**Solute carrier family 16 member 3 (SLC16A3) in Bos taurus [F1MXZ2]**

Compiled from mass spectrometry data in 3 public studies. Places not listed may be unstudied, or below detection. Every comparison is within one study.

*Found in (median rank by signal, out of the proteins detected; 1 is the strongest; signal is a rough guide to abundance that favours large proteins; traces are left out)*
  cumulus cells; rank 570 of 2100 (1 study)
  kidney; rank 1500 of 5200 (1 study)
  MDBK cells; rank 2100 of 3100 (1 study)